Title: Detergent-insoluble proteins from young wild-type Caenorhabditis elegans (1 to 354 of 3901)

Whole young wild-type C. elegans were lysed and the insoluble, aggregate-enriched protein fraction was collected and analysed by label-free mass spectrometry. Such fractions are used to follow how protein aggregation builds up as worms age.

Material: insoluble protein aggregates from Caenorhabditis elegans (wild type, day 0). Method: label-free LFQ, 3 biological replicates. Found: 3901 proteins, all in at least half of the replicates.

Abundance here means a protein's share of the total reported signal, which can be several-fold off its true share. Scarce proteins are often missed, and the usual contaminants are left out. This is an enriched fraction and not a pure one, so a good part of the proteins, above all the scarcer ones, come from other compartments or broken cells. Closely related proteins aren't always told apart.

Rank	Gene name	Protein	Amount (%)
1	vit-5	Vitellogenin-5	2.5
2	unc-54	Myosin-4	2.1
3	vit-6	Vitellogenin-6	1.9
4	vit-2	Vitellogenin-2	1.6
5	act-4	Actin-4	1.4
6	eef-1A.1	Elongation factor 1-alpha	1.4
7	ant-1.1	ADP/ATP translocase	1.3
8	eef-2	Elongation factor 2	1.2
9	ahcy-1	Adenosylhomocysteinase	1.1
10	atp-2	ATP synthase subunit beta, mitochondrial	0.93
11	atp-1	ATP synthase subunit alpha, mitochondrial	0.92
12	rps-4	Small ribosomal subunit protein eS4	0.9
13	hsp-1	Heat shock protein hsp-1	0.89
14	rpl-4	Large ribosomal subunit protein uL4	0.73
15	rpl-3	Large ribosomal subunit protein uL3	0.7
16	rpl-7	Large ribosomal subunit protein uL30	0.68
17	gpd-3/gpd-2	Glyceraldehyde-3-phosphate dehydrogenase 3	0.68
18	rps-3A	Small ribosomal subunit protein eS1	0.66
19	hsp-90	Heat shock protein 90	0.65
20	rpl-5	Large ribosomal subunit protein uL18	0.57
21	F46H5.3	Probable arginine kinase F46H5.3	0.56
22	vdac-1	Probable voltage-dependent anion-selective channel	0.55
23	ifb-2	Intermediate filament protein ifb-2	0.54
24	gdh-1	Glutamate dehydrogenase	0.53
25	rps-2	Small ribosomal subunit protein uS5	0.52
26	tbb-2	Tubulin beta-2 chain	0.52
27	icl-1	Bifunctional glyoxylate cycle protein	0.51
28	pck-2	Phosphoenolpyruvate carboxykinase [GTP]	0.49
29	enol-1	Enolase	0.47
30	rpl-10L	Large ribosomal subunit protein uL16	0.44
31	rpl-7A	Large ribosomal subunit protein eL8	0.43
32	rplp-0	Large ribosomal subunit protein uL10	0.43
33	rps-8	Small ribosomal subunit protein eS8	0.4
34	eat-6	Sodium/potassium-transporting ATPase subunit alpha	0.4
35	rps-0	Small ribosomal subunit protein uS2	0.4
36	sip-1	Stress-induced protein 1	0.4
37	tkt-1	transketolase	0.4
38	cts-1	Probable citrate synthase, mitochondrial	0.39
39	rpl-6	Large ribosomal subunit protein eL6	0.39
40	rps-3	Small ribosomal subunit protein uS3	0.38
41	ucr-1	Cytochrome b-c1 complex subunit 1, mitochondrial	0.38
42	rpl-17	Large ribosomal subunit protein uL22	0.37
43	rpl-8	Large ribosomal subunit protein uL2	0.36
44	sca-1	Calcium-transporting ATPase	0.35
45	rpl-18	Large ribosomal subunit protein eL18	0.35
46	aldo-2	Fructose-bisphosphate aldolase 2	0.35
47	tba-2	Tubulin alpha-2 chain	0.35
48	sams-1	Probable S-adenosylmethionine synthase 1	0.35
49	rack-1	Small ribosomal subunit protein RACK1	0.34
50	rpl-19	Large ribosomal subunit protein eL19	0.34
51	aco-2	Probable aconitate hydratase, mitochondrial	0.33
52	F01G4.6	Phosphate carrier protein, mitochondrial	0.32
53	alh-1	Aldehyde dehydrogenase domain-containing protein	0.32
54	rpl-26	Large ribosomal subunit protein uL24	0.32
55	rps-6	Small ribosomal subunit protein eS6	0.31
56	fln-1	Calponin-homology (CH) domain-containing protein	0.31
57	lec-1	Galectin	0.31
58	rpl-21	Large ribosomal subunit protein eL21	0.31
59	rpl-15	Large ribosomal subunit protein eL15	0.3
60	alh-8	Probable methylmalonate-semialdehyde/malonate-semialdehyde dehydrogenase [acylating], mitochondrial	0.3
61	tsn-1	Staphylococcal nuclease domain-containing protein 1	0.3
62	rps-16	Small ribosomal subunit protein uS9	0.3
63	fasn-1	Fatty acid synthase	0.3
64	rps-18	Small ribosomal subunit protein uS13	0.29
65	rpl-24	Large ribosomal subunit protein eL24	0.29
66	rps-9	Small ribosomal subunit protein uS4	0.29
67	vha-13	V-type proton ATPase catalytic subunit A	0.28
68	vit-3	Vitellogenin-3	0.28
69	rps-15a	Ribosomal Protein, Small subunit	0.28
70	mdh-1	Malate dehydrogenase, cytoplasmic	0.27
71	rpl-13	Large ribosomal subunit protein eL13	0.27
72	pyc-1	Pyruvate carboxylase 1	0.27
73	unc-15	Paramyosin	0.26
74	vha-12	V-type proton ATPase subunit B 1	0.26
75	rpl-10a	Large ribosomal subunit protein uL1	0.26
76	CELE_Y69A2AR.18	F-ATPase gamma subunit	0.25
77	mdh-2	Malate dehydrogenase, mitochondrial	0.25
78	vit-1	Vitellogenin-1	0.25
79	vgln-1	K Homology domain-containing protein	0.25
80	rps-15	Small ribosomal subunit protein uS19	0.24
81	his-48/his-41	Probable histone H2B 4	0.24
82	rpl-18A	Large ribosomal subunit protein eL20	0.24
83	ifc-2	Intermediate filament protein ifc-2	0.24
84	rpl-13A	Large ribosomal subunit protein uL13	0.23
85	chc-1	Probable clathrin heavy chain 1	0.23
86	nuo-5	NADH-ubiquinone oxidoreductase 75 kDa subunit, mitochondrial	0.23
87	rps-14	Small ribosomal subunit protein uS11	0.23
88	rpl-14	Large ribosomal subunit protein eL14	0.23
89	rps-27	Small ribosomal subunit protein eS27	0.23
90	acer-1	Acetyl-CoA hydrolase	0.23
91	pygl-1	Alpha-1,4 glucan phosphorylase	0.23
92	rpl-9	Large ribosomal subunit protein uL6	0.23
93	idh-1	Isocitrate dehydrogenase	0.22
94	pmt-2	Phosphoethanolamine N-methyltransferase 2	0.22
95	rpl-12	Large ribosomal subunit protein uL11	0.22
96	rps-7	Small ribosomal subunit protein eS7	0.22
97	pcca-1	Propionyl-CoA carboxylase alpha chain, mitochondrial	0.21
98	act-5	Actin	0.21
99	pdi-2	Protein disulfide-isomerase 2	0.21
100	hsp-60	Chaperonin homolog Hsp-60, mitochondrial	0.21
101	nol-56	Nucleolar protein 56	0.21
102	hsp-6	Heat shock protein hsp-6	0.21
103	rpl-22	Large ribosomal subunit protein eL22	0.2
104	aco-1	Cytoplasmic aconitate hydratase	0.2
105	rpl-27a	Large ribosomal subunit protein uL15	0.2
106	ketn-1	Kettin homolog	0.2
107	atn-1	Alpha-actinin, sarcomeric	0.19
108	ech-1.2	Trifunctional enzyme subunit alpha, mitochondrial	0.19
109	rpl-27	Large ribosomal subunit protein eL27	0.19
110	gln-3	Glutamine synthetase	0.18
111	fib-1	rRNA 2'-O-methyltransferase fibrillarin	0.18
112	rps-13	Small ribosomal subunit protein uS15	0.18
113	F37C4.5	Protein F37C4.5	0.18
114	ola-1	Obg-like ATPase 1	0.18
115	gcn-1	TOG domain-containing protein	0.18
116	rpl-35A	Large ribosomal subunit protein eL33	0.18
117	lec-2	32 kDa GBP	0.18
118	rps-23	Small ribosomal subunit protein uS12	0.18
119	dhc-1	Dynein heavy chain, cytoplasmic	0.18
120	rps-20	Small ribosomal subunit protein uS10	0.18
121	ddx-17	RNA helicase	0.17
122	inf-1	Eukaryotic initiation factor 4A	0.17
123	prdx-2	Peroxiredoxin prdx-2	0.17
124	rpl-32	60S ribosomal protein L32	0.17
125	eef-1G	Probable elongation factor 1-gamma	0.17
126	mel-32	Serine hydroxymethyltransferase	0.17
127	phb-1	Mitochondrial prohibitin complex protein 1	0.17
128	pyk-1	Pyruvate kinase	0.17
129	CELE_W08E12.7	Peptidase M24 domain-containing protein	0.16
130	kat-1	Acetyl-CoA acetyltransferase homolog, mitochondrial	0.16
131	cdc-48.1	Transitional endoplasmic reticulum ATPase homolog 1	0.16
132	rpl-23A.2	Large ribosomal subunit protein uL23B	0.16
133	cyn-7	Peptidyl-prolyl cis-trans isomerase 7	0.16
134	pck-1	Phosphoenolpyruvate carboxykinase [GTP]	0.16
135	pab-1	Polyadenylate-binding protein	0.15
136	let-805	Fibronectin type-III domain-containing protein	0.15
137	rps-24	Small ribosomal subunit protein eS24	0.15
138	got-2.2	Aspartate aminotransferase	0.15
139	rps-26	Small ribosomal subunit protein eS26	0.15
140	rpl-35	Large ribosomal subunit protein uL29	0.15
141	aldo-1	Fructose-bisphosphate aldolase 1	0.15
142	cct-3	T-complex protein 1 subunit gamma	0.15
143	ndk-1	Nucleoside diphosphate kinase	0.15
144	uba-1	E1 ubiquitin-activating enzyme	0.14
145	ogdh-1	2-oxoglutarate dehydrogenase, mitochondrial	0.14
146	acaa-2	3-ketoacyl-CoA thiolase, mitochondrial	0.14
147	rps-11	Small ribosomal subunit protein uS17	0.14
148	ech-6	Probable enoyl-CoA hydratase, mitochondrial	0.14
149	rpl-34	Large ribosomal subunit protein eL34	0.14
150	vha-11	V-type proton ATPase subunit C	0.14
151	cgh-1	ATP-dependent RNA helicase cgh-1	0.14
152	rpl-11.2	Large ribosomal subunit protein uL5B	0.14
153	pud-1.2	Up-regulated in Daf-2 domain-containing protein	0.14
154	pccb-1	Propionyl-CoA carboxylase beta chain, mitochondrial	0.14
155	dim-1	Disorganized muscle protein 1	0.14
156	unc-52	Basement membrane-specific heparan sulfate proteoglycan core protein	0.13
157	nol-58	Nop domain-containing protein	0.13
158	ftn-2	Ferritin	0.13
159	acdh-1	Short/branched chain specific acyl-CoA dehydrogenase, mitochondrial	0.13
160	pod-2	Acetyl-CoA carboxylase	0.13
161	sdha-1	Succinate dehydrogenase [ubiquinone] flavoprotein subunit, mitochondrial	0.13
162	C28H8.3	Uncharacterized helicase C28H8.3	0.13
163	rps-10	Plectin/eS10 N-terminal domain-containing protein	0.13
164	his-3	Histone H2A	0.13
165	imb-3	Importin N-terminal domain-containing protein	0.13
166	rpl-28	Large ribosomal subunit protein eL28	0.13
167	lec-6	Galectin	0.12
168	rps-5	Small ribosomal subunit protein uS7	0.12
169	par-5	14-3-3-like protein 1	0.12
170	pdi-3	Protein disulfide-isomerase	0.12
171	myo-2	Myosin-2	0.12
172	hsp-3	Heat shock 70 kDa protein C	0.12
173	pyr-1	Multifunctional protein pyr-1	0.12
174	ears-1	glutamate--tRNA ligase	0.12
175	suca-1	Succinate--CoA ligase [ADP-forming] subunit beta, mitochondrial	0.12
176	phb-2	Mitochondrial prohibitin complex protein 2	0.12
177	pam-1	Puromycin-sensitive aminopeptidase	0.12
178	his-1	Histone H4	0.12
179	oatr-1	Probable ornithine aminotransferase, mitochondrial	0.12
180	upb-1	Beta-ureidopropionase	0.11
181	cct-6	T-complex protein 1 subunit zeta	0.11
182	unc-22	Twitchin	0.11
183	CELE_W07E11.1	glutamate synthase (NADH)	0.11
184	rpl-36	Large ribosomal subunit protein eL36	0.11
185	pqn-22	Zasp-like motif domain-containing protein	0.11
186	rps-12	Small ribosomal subunit protein eS12	0.11
187	vab-10	Nesprin-1	0.11
188	rpn-1	26S proteasome non-ATPase regulatory subunit 2	0.11
189	rplp-1	Large ribosomal subunit protein P1	0.11
190	mccc-1	Methylcrotonoyl-CoA carboxylase subunit alpha, mitochondrial	0.11
191	glp-4	Valine--tRNA ligase	0.11
192	CELE_Y37E3.17	Dimethylglycine dehydrogenase, mitochondrial	0.11
193	pdi-1	Protein disulfide-isomerase 1	0.11
194	cct-8	T-complex protein 1 subunit theta	0.11
195	hphd-1	Hydroxyacid-oxoacid transhydrogenase, mitochondrial	0.11
196	hadb-1	Probable 3-ketoacyl-CoA thiolase	0.11
197	vps-13a	Vacuolar protein sorting-associated protein 13	0.11
198	adk-1	Adenosine kinase	0.11
199	rpl-23	Large ribosomal subunit protein uL14	0.1
200	myo-3	Myosin-3	0.1
201	egl-45	Eukaryotic translation initiation factor 3 subunit A	0.1
202	gta-1	Probable 4-aminobutyrate aminotransferase, mitochondrial	0.1
203	rps-19	Small ribosomal subunit protein eS19	0.1
204	dkc-1	Putative H/ACA ribonucleoprotein complex subunit 4	0.1
205	csr-1	Piwi domain-containing protein	0.1
206	iff-2	Eukaryotic translation initiation factor 5A-2	0.1
207	rps-28	Small ribosomal subunit protein eS28	0.1
208	tpp-2	Tripeptidyl-peptidase 2	0.1
209	rpl-31	Large ribosomal subunit protein eL31	0.099
210	copa-1	Coatomer subunit alpha	0.099
211	idha-1	Probable isocitrate dehydrogenase [NAD] subunit alpha, mitochondrial	0.099
212	tars-1	Threonine--tRNA ligase, cytoplasmic	0.098
213	dld-1	Dihydrolipoyl dehydrogenase, mitochondrial	0.098
214	CELE_W10C8.5	arginine kinase	0.097
215	fbp-1	Fructose-1,6-bisphosphatase isozyme 2	0.096
216	cct-1	T-complex protein 1 subunit alpha	0.096
217	clu-1	Clustered mitochondria protein homolog	0.096
218	aass-1	Saccharopine dehydrogenase	0.096
219	kars-1	Lysine--tRNA ligase	0.096
220	vig-1	Hyaluronan/mRNA-binding protein domain-containing protein	0.095
221	atp-3	Oligomycin sensitivity conferral protein	0.094
222	aars-2	Alanine--tRNA ligase, cytoplasmic	0.093
223	pgk-1	Probable phosphoglycerate kinase	0.093
224	rpn-3	26S proteasome non-ATPase regulatory subunit 3	0.092
225	gtbp-1	Ras GTPase-activating protein-binding protein gtbp-1	0.092
226	fum-1	Probable fumarate hydratase, mitochondrial	0.091
227	adh-1	Alcohol dehydrogenase 1	0.091
228	cct-4	T-complex protein 1 subunit delta	0.09
229	myo-1	Myosin-1	0.09
230	sur-5	Acetoacetyl-CoA synthetase	0.088
231	tct-1	Translationally-controlled tumor protein homolog	0.088
232	gldc-1	Glycine cleavage system P protein	0.087
233	gpd-1/gpd-4	Glyceraldehyde-3-phosphate dehydrogenase 1	0.087
234	hsp-110	Heat shock protein 110	0.086
235	asb-2	ATP synthase F(0) complex subunit B2, mitochondrial	0.086
236	cct-5	T-complex protein 1 subunit epsilon	0.085
237	copb-2	Probable coatomer subunit beta'	0.085
238	hpd-1	4-hydroxyphenylpyruvate dioxygenase	0.084
239	acdh-12	Very long-chain specific acyl-CoA dehydrogenase, mitochondrial	0.084
240	eif-3.C	Eukaryotic translation initiation factor 3 subunit C	0.084
241	iars-1	Isoleucine--tRNA ligase, cytoplasmic	0.084
242	gpi-1	Glucose-6-phosphate isomerase	0.083
243	rpn-2	26S proteasome non-ATPase regulatory subunit 1	0.083
244	pas-4	Proteasome subunit alpha type-7	0.083
245	CELE_F44E5.4	Heat shock protein 70	0.083
246	F27D4.1	Probable electron transfer flavoprotein subunit alpha, mitochondrial	0.083
247	nuo-4	NADH dehydrogenase [ubiquinone] 1 alpha subcomplex subunit 10, mitochondrial	0.082
248	mca-3	Calcium-transporting ATPase	0.082
249	rpl-23A.1	Large ribosomal subunit protein uL23A	0.082
250	abcf-2	ABC transporter domain-containing protein	0.082
251	cct-2	T-complex protein 1 subunit beta	0.081
252	vha-15	Probable V-type proton ATPase subunit H 2	0.081
253	alh-9	Putative aldehyde dehydrogenase family 7 member A1 homolog	0.08
254	tpi-1	Triosephosphate isomerase	0.08
255	mask-1	Ankyrin repeat and KH domain-containing protein mask-1	0.08
256	vit-4	Vitellogenin-4	0.08
257	rps-17	Small ribosomal subunit protein eS17	0.079
258	ubq-2/ubq-1	Ubiquitin-ribosomal protein eL40 fusion protein	0.078
259	eif-3.L	Eukaryotic translation initiation factor 3 subunit L	0.078
260	laf-1	ATP-dependent RNA helicase laf-1	0.078
261	cct-7	T-complex protein 1 subunit eta	0.078
262	lap-2	Putative aminopeptidase W07G4.4	0.077
263	dlat-1	Dihydrolipoyllysine-residue acetyltransferase component of pyruvate dehydrogenase complex, mitochondrial	0.077
264	prdx-3	Probable peroxiredoxin prdx-3	0.077
265	gcst-1	Aminomethyltransferase	0.077
266	mlc-2	Myosin regulatory light chain 2	0.077
267	pfn-1	Profilin-1	0.077
268	qars-1	Probable glutamine--tRNA ligase	0.076
269	eef-1B.2	Probable elongation factor 1-beta/1-delta 2	0.076
270	exc-15	NADP-dependent oxidoreductase domain-containing protein	0.076
271	vbh-1	RNA helicase	0.075
272	trap-4	Translocon-associated protein subunit delta	0.075
273	cand-1	Cullin-associated NEDD8-dissociated protein 1	0.075
274	kynu-1	Kynureninase	0.074
275	tba-7	Tubulin alpha chain	0.073
276	car-1	Protein LSM14 homolog car-1	0.073
277	sec-61		0.072
278	dhs-28	SCP2 domain-containing protein	0.072
279	gdi-1	Rab GDP dissociation inhibitor	0.071
280	idhg-1	Isocitrate dehydrogenase	0.071
281	paa-1	Probable serine/threonine-protein phosphatase PP2A regulatory subunit	0.071
282	msp-152/msp-63/msp-49/…	Major sperm protein 152	0.071
283	unc-87	Protein unc-87	0.071
284	pgm-1	phosphoglucomutase (alpha-D-glucose-1,6-bisphosphate-dependent)	0.07
285	tufm-1	Elongation factor Tu, mitochondrial	0.07
286	rps-21	Small ribosomal subunit protein eS21	0.07
287	atp-5	ATP synthase subunit d, mitochondrial	0.07
288	pes-9	Peptidase M20 dimerisation domain-containing protein	0.07
289	ucr-2.1	Peptidase_M16 domain-containing protein	0.069
290	pas-5	Proteasome subunit alpha type-5	0.069
291	C07D8.6	NADP-dependent oxidoreductase domain-containing protein	0.069
292	nap-1	Nucleosome assembly protein 1-like 1	0.069
293	rplp-2.1	Large ribosomal subunit protein P2	0.069
294	ule-3	Uterine Lumin Expressed/locailized	0.069
295	pfk-1.1	ATP-dependent 6-phosphofructokinase 1	0.068
296	hpo-34	ZM domain-containing protein	0.068
297	C35B1.5	Thioredoxin domain-containing protein	0.068
298	lars-1	Leucine--tRNA ligase	0.068
299	rars-1	Probable arginine--tRNA ligase, cytoplasmic	0.067
300	vha-16	V-type proton ATPase subunit	0.067
301	T25B9.9	6-phosphogluconate dehydrogenase, decarboxylating	0.067
302	epi-1	Laminin-like protein epi-1	0.066
303	ctsa-1.1	Serine carboxypeptidase ctsa-1.1	0.066
304	ribo-1	Dolichyl-diphosphooligosaccharide--protein glycosyltransferase subunit 1	0.066
305	ifc-1	Intermediate filament protein ifc-1	0.066
306	vha-6	V-type proton ATPase 116 kDa subunit a 3	0.066
307	rml-1	UTP--glucose-1-phosphate uridylyltransferase	0.066
308	ucr-2.2	Peptidase M16 N-terminal domain-containing protein	0.066
309	nex-1	Annexin	0.066
310	tln-1	FERM domain-containing protein	0.065
311	C14F11.4	AIP3 domain-containing protein	0.065
312	nmy-1	Myosin-11	0.064
313	eif-3.B	Eukaryotic translation initiation factor 3 subunit B	0.064
314	rme-1	Dynamin-type G domain-containing protein	0.064
315	C05C10.3	Probable succinyl-CoA:3-ketoacid coenzyme A transferase, mitochondrial	0.064
316	phdh-1	D-3-phosphoglycerate dehydrogenase	0.063
317	iff-1	Eukaryotic translation initiation factor 5A-1	0.063
318	alh-6	Multifunctional fusion protein	0.063
319	ldh-1	L-lactate dehydrogenase	0.063
320	rpt-1	26S proteasome regulatory subunit 7	0.063
321	ifb-1	Intermediate filament protein ifb-1	0.063
322	sqv-4	UDP-glucose 6-dehydrogenase	0.062
323	pas-6	Proteasome subunit alpha type-1	0.062
324	pgm-2	Phosphoglucomutase-2	0.062
325	acly-1	Probable ATP-citrate synthase	0.062
326	rnr-1	Ribonucleoside-diphosphate reductase large subunit	0.062
327	hach-1	3-hydroxyisobutyryl-CoA hydrolase, mitochondrial	0.062
328	sucl-1	Succinate--CoA ligase [ADP/GDP-forming] subunit alpha, mitochondrial	0.061
329	CELE_T02G5.7	Acetyl-CoA C-acetyltransferase	0.06
330	acp-6	Histidine phosphatase family protein	0.06
331	dars-1	Aspartate--tRNA ligase, cytoplasmic	0.06
332	ipgm-1	2,3-bisphosphoglycerate-independent phosphoglycerate mutase	0.059
333	pars-1	proline--tRNA ligase	0.059
334	K11H3.3	Putative tricarboxylate transport protein, mitochondrial	0.059
335	puf-12	Pumilio domain-containing protein 12	0.059
336	rpl-36A	Large ribosomal subunit protein eL42	0.059
337	dbt-1	Lipoamide acyltransferase component of branched-chain alpha-keto acid dehydrogenase complex, mitochondrial	0.059
338	plp-1	Transcriptional activator plp-1	0.058
339	ctps-1	CTP synthase	0.058
340	mthf-1	Probable methylenetetrahydrofolate reductase (NADPH)	0.057
341	kin-3	Casein kinase II subunit alpha	0.057
342	unc-44	AO66 ankyrin	0.056
343	iffb-1	Eukaryotic translation initiation factor 5B	0.056
344	copg-1	Probable coatomer subunit gamma	0.056
345	mars-1	Methionine--tRNA ligase, cytoplasmic	0.056
346	pdha-1	Probable pyruvate dehydrogenase E1 component subunit alpha, mitochondrial	0.056
347	pud-2.1	Up-regulated in Daf-2 domain-containing protein	0.055
348	tald-1	Transaldolase	0.055
349	gpdh-2	Probable glycerol-3-phosphate dehydrogenase 2	0.055
350	B0250.5	Probable 3-hydroxyisobutyrate dehydrogenase, mitochondrial	0.055
351	dpyd-1	Dihydropyrimidine dehydrogenase [NADP(+)]	0.055
352	cbd-1	Chitin-binding domain protein cbd-1	0.055
353	ifp-1	Intermediate filament protein ifp-1	0.055
354	glh-1	ATP-dependent RNA helicase glh-1	0.055

The most abundant proteins are vitellogenins (yolk proteins), muscle myosin and actin, translation elongation factors and ribosomal proteins. The insoluble fraction of young worms is therefore dominated by highly abundant cellular and yolk proteins, not by specific aggregation-prone species.